**Nfu1 (NFU1 iron-sulfur cluster scaffold homolog, mitochondrial), Mus musculus (entries 1 to 176 of 352)**

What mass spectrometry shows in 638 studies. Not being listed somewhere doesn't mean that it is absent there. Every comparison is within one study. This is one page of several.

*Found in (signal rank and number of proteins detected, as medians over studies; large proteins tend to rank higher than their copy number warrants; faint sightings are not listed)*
- orthotopic ovarian tumor — rank 66 of 930 (1 study)
- hepatoma cells — rank 220 of 8600 (1 study)
- primary neurons — rank 730 of 9200 (1 study)
- renal proximal tubule cells — rank 370 of 2000 (1 study)
- adipose tissue — rank 730 of 6500 (1 study)
- pluripotent stem cells — rank 880 of 7000 (1 study)
- pancreatic cancer cells — rank 910 of 7100 (1 study)
- TtT/GF cells — rank 490 of 2000 (1 study)
- Neuro-2a cells — rank 810 of 5200 (4 studies, 550 to 980)
- nucleus accumbens — rank 820 of 5400 (1 study)
- left ventricle — rank 770 of 4700 (6 studies, 530 to 1500)
- midbrain — rank 830 of 5100 (1 study)
- mast cells — rank 960 of 6600 (1 study)
- right ventricle — rank 830 of 4800 (4 studies, 580 to 1100)
- hepatocytes — rank 750 of 3900 (5 studies, 120 to 2300)
- astrocytes — rank 1000 of 6800 (2 studies, 700 to 1300)
- BMA3.1A7 cells — rank 920 of 5500 (1 study)
- intestinal epithelial cells — rank 1100 of 7300 (1 study)
- mini-oocytes — rank 990 of 6000 (1 study)
- frontal cortex — rank 970 of 5400 (2 studies, 840 to 1100)
- pancreatic epithelial cells — rank 980 of 5400 (1 study)
- C2C12 myotubes — rank 840 of 3800 (3 studies, 820 to 1500)
- liver-recruited macrophages — rank 940 of 4600 (1 study)
- Renca cells — rank 430 of 920 (1 study)
- podocytes — rank 1200 of 7400 (1 study)
- gonadal adipose tissue — rank 1200 of 6400 (1 study)
- IMG microglial cells — rank 1300 of 7700 (2 studies, 1200 to 1400)
- heart — rank 890 of 3500 (34 studies, middle half 680 to 1100)
- femur — rank 1200 of 6200 (1 study)
- brown adipose tissue — rank 950 of 3800 (12 studies, middle half 820 to 1400)
- primary hepatocytes — rank 1100 of 4900 (2 studies, 240 to 1900)
- large intestine — rank 1300 of 7300 (1 study)
- bone marrow inflammatory monocytes — rank 1300 of 6700 (1 study)
- heart left ventricle — rank 850 of 2900 (5 studies, 770 to 1900)
- hematopoietic progenitor cells — rank 1300 of 6600 (1 study)
- subcutaneous white adipose tissue — rank 1300 of 6100 (3 studies, 1100 to 1600)
- Pfa1 embryonic fibroblasts — rank 710 of 1900 (1 study)
- peritoneal macrophages — rank 1300 of 6800 (1 study)
- intestine — rank 1500 of 7600 (3 studies, 880 to 2600)
- macrophages — rank 1300 of 5500 (2 studies, 940 to 1600)
- mIMCD-3 cells — rank 1200 of 5100 (2 studies, 1100 to 1300)
- kidney tubules — rank 1300 of 6100 (2 studies, 1300 to 1400)
- cecal submucosal edema — rank 810 of 2100 (1 study)
- BV-2 cells — rank 1400 of 6100 (4 studies, 1300 to 2100)
- olfactory bulb — rank 1100 of 3600 (3 studies, 850 to 2500)
- cardiomyocytes — rank 770 of 1800 (3 studies, 660 to 1600)
- jejunum — rank 1300 of 5400 (3 studies, 1200 to 3800)
- pelvis — rank 1400 of 6100 (1 study)
- Hepa 1-6 cells — rank 1400 of 6100 (2 studies, 640 to 2200)
- intestinal organoids — rank 1300 of 4600 (3 studies, 660 to 2200)
- pancreatic cancer organoids — rank 1300 of 5100 (1 study)
- cortical neurons — rank 1400 of 5500 (7 studies, 1300 to 3300)
- right atrium — rank 1400 of 5500 (1 study)
- tibialis anterior muscle — rank 960 of 2500 (2 studies, 820 to 1100)
- left atrium — rank 1400 of 5500 (1 study)
- Pfa1 cells — rank 1200 of 4100 (1 study)
- heart infarct border zone — rank 1000 of 2900 (1 study)
- primary myoblasts — rank 1400 of 5000 (2 studies, 1300 to 1400)
- hypothalamus — rank 1500 of 6000 (7 studies, 1100 to 2300)
- Y1 cells — rank 1200 of 3400 (1 study)
- C2C12 myoblasts — rank 830 of 1700 (1 study)
- RAW264.7 cells — rank 1400 of 5100 (4 studies, 1000 to 2300)
- Purkinje cells — rank 1000 of 2600 (1 study)
- forearm bone — rank 1600 of 6400 (1 study)
- soleus muscle — rank 1400 of 4500 (6 studies, 590 to 2600)
- full-grown oocytes — rank 1300 of 3800 (2 studies, 910 to 1600)
- osteoclasts — rank 1200 of 3400 (1 study)
- calvarial osteoblasts — rank 1400 of 4800 (1 study)
- Hoxb8-derived macrophages — rank 1400 of 4300 (1 study)
- fibroblasts — rank 1700 of 6400 (2 studies, 1400 to 1900)
- MIN6 cells — rank 1900 of 8300 (1 study)
- cortical cultures — rank 1400 of 4200 (1 study)
- microglia — rank 1700 of 6300 (7 studies, 1300 to 4500)
- cerebellum — rank 1600 of 5700 (8 studies, middle half 1500 to 1800)
- Hoxb8 progenitor cells — rank 1500 of 4800 (1 study)
- cortex — rank 1300 of 3400 (4 studies, 1000 to 2000)
- CGR8 cells — rank 1700 of 6000 (1 study)
- ovary — rank 1800 of 6900 (2 studies, 1300 to 2300)
- colon — rank 1700 of 6100 (6 studies, 1400 to 2400)
- bone marrow-derived macrophages — rank 1700 of 5600 (8 studies, middle half 1300 to 2100)
- brain — rank 1600 of 5400 (37 studies, middle half 1300 to 2200)
- hippocampus — rank 1500 of 4400 (38 studies, middle half 1100 to 1900)
- skeletal muscle fibers — rank 960 of 1800 (1 study)
- C2C12 cells — rank 1700 of 6100 (2 studies, 840 to 2600)
- cortical cultures (Mus musculus with Human alphaherpesvirus 1) — rank 1400 of 4100 (1 study)
- embryonic stem cells — rank 1600 of 5000 (25 studies, middle half 1300 to 1900)
- small cell lung cancer cells — rank 1700 of 5700 (1 study)
- cancer-associated fibroblasts — rank 1700 of 5500 (1 study)
- T cells — rank 1800 of 6100 (3 studies, 1700 to 2200)
- liver — rank 1600 of 5000 (76 studies, middle half 1200 to 2000)
- skeletal muscle — rank 1400 of 3700 (10 studies, middle half 1000 to 1700)
- hippocampal neurons — rank 2000 of 7300 (2 studies, 1500 to 2500)
- GT1-7 cells — rank 1400 of 3700 (1 study)
- brain endothelial cells — rank 1700 of 4900 (4 studies, 1500 to 1800)
- CD8+ T cells — rank 1900 of 6600 (13 studies, middle half 1600 to 2300)
- gonadal white adipocytes — rank 2100 of 7600 (1 study)
- bone marrow — rank 1900 of 6200 (3 studies, 1300 to 2400)
- round spermatids — rank 1900 of 6100 (2 studies, 1700 to 2000)
- neuroblastoma tumor — rank 2200 of 8200 (2 studies, 1300 to 3100)
- retina — rank 1600 of 4500 (8 studies, middle half 1500 to 1900)
- neural retina — rank 1900 of 6200 (2 studies, 1700 to 2200)
- kidney medullary cells — rank 1600 of 4200 (1 study)
- reticulocytes — rank 1300 of 2700 (1 study)
- rectus femoris muscle — rank 1300 of 2700 (1 study)
- small intestine epithelium — rank 1600 of 4200 (2 studies, 740 to 2500)
- splenic red pulp macrophages — rank 2000 of 6400 (1 study)
- LSK hematopoietic stem and progenitor cells — rank 980 of 1500 (1 study)
- muscle — rank 1500 of 3500 (1 study)
- embryonic fibroblasts — rank 1800 of 5000 (25 studies, middle half 1400 to 2300)
- thymus — rank 2200 of 7800 (3 studies, 2200 to 2300)
- γδT17 cells — rank 2000 of 6100 (1 study)
- cultured hippocampal neurons — rank 1700 of 4400 (1 study)
- calvaria — rank 1700 of 4600 (1 study)
- preCFU-E bone marrow progenitors — rank 1700 of 4400 (1 study)
- MPC3 cells — rank 1300 of 2500 (1 study)
- gastruloids — rank 1900 of 5000 (1 study)
- J774A.1 cells — rank 2000 of 5900 (1 study)
- pancreatic islets — rank 2000 of 5900 (5 studies, 1200 to 2400)
- reprogrammed hepatocytes — rank 1600 of 3800 (1 study)
- spermatocytes — rank 2200 of 7000 (1 study)
- blood progenitor cells — rank 2400 of 8300 (1 study)
- kidney — rank 1800 of 4600 (25 studies, middle half 1200 to 2400)
- spleen — rank 2200 of 6600 (11 studies, middle half 1800 to 2600)
- activated B cells — rank 2300 of 7800 (2 studies, 2200 to 2400)
- fetal liver HSPCs — rank 1600 of 3800 (1 study)
- corpus callosum — rank 1900 of 5100 (2 studies, 1600 to 2200)
- immortalized bone marrow-derived macrophages — rank 1800 of 4400 (5 studies, 1200 to 2100)
- prefrontal cortex — rank 2100 of 5600 (4 studies, 1800 to 2300)
- lens — rank 1600 of 3200 (1 study)
- blastocyst — rank 1900 of 4400 (3 studies, 1500 to 2700)
- oocytes — rank 1700 of 3600 (4 studies, 1300 to 2200)
- gastrocnemius muscle — rank 1700 of 3800 (4 studies, 1400 to 2000)
- kidney cortex — rank 1200 of 1700 (1 study)
- embryonic cerebral cortex — rank 2200 of 6200 (2 studies, 1900 to 2500)
- cerebral cortex — rank 2100 of 5600 (12 studies, middle half 1600 to 2500)
- epididymal white adipose tissue — rank 2000 of 4800 (5 studies, 1200 to 3100)
- mixed forebrain culture — rank 1700 of 3300 (1 study)
- stomach — rank 2500 of 7700 (3 studies, 1600 to 2900)
- muscle stem cells — rank 2200 of 5900 (2 studies, 1500 to 2900)
- small intestine — rank 2400 of 6900 (1 study)
- cardiac outflow tract — rank 2300 of 6200 (1 study)
- activated splenocytes — rank 2100 of 5000 (1 study)
- preMegE bone marrow progenitors — rank 1900 of 4200 (1 study)
- 3T3-L1 adipocytes — rank 1600 of 3000 (1 study)
- naive CD8+ T cells — rank 2000 of 4300 (1 study)
- marginal zone B cells — rank 2100 of 4900 (1 study)
- splenic marginal zone B cells — rank 2100 of 4900 (1 study)
- lung fibroblasts — rank 2500 of 7100 (1 study)
- aorta — rank 2000 of 4200 (2 studies, 1700 to 2200)
- cecum — rank 2000 of 4200 (1 study)
- spermatogonia — rank 2300 of 5900 (2 studies, 2200 to 2500)
- NSC-34 cells — rank 2400 of 6300 (1 study)
- ventral tegmental area — rank 1700 of 3200 (1 study)
- dorsal root ganglion — rank 2700 of 7900 (3 studies, 2200 to 2900)
- spleen T cells — rank 1800 of 3300 (1 study)
- testis — rank 2500 of 6600 (6 studies, 1600 to 2900)
- NCU10K cells — rank 1800 of 3600 (1 study)
- LM3 cells — rank 2300 of 5800 (1 study)
- morula — rank 2000 of 4300 (2 studies, 1300 to 2800)
- CD4+ T cells — rank 2600 of 7100 (7 studies, 2100 to 3600)
- striatum — rank 2300 of 5700 (7 studies, 840 to 5600)
- peritoneal exudate cells — rank 2100 of 4700 (1 study)
- cytotoxic T cells — rank 2500 of 6600 (5 studies, 1900 to 3300)
- bEnd.3 cells — rank 2300 of 5300 (2 studies, 1700 to 2800)
- sublingual gland — rank 1900 of 3900 (1 study)
- bone marrow-derived dendritic cells — rank 1700 of 2900 (2 studies, 1600 to 1700)
- spinal cord — rank 1800 of 3400 (4 studies, 570 to 2800)
- diaphragm — rank 2500 of 6100 (1 study)
- alveolar macrophages — rank 2000 of 4000 (1 study)
- NIH-3T3 cells — rank 2300 of 5300 (6 studies, 760 to 3200)
- submandibular gland — rank 2000 of 3900 (1 study)
- hippocampal CA pyramidal cell layer — rank 2000 of 3800 (1 study)
- LLC cells — rank 2400 of 5500 (1 study)
- lung adenocarcinoma cells — rank 2400 of 5500 (1 study)
- lung — rank 2500 of 6300 (15 studies, middle half 1800 to 3200)
- Ba/F3 cells — rank 2400 of 5300 (2 studies, 2300 to 2400)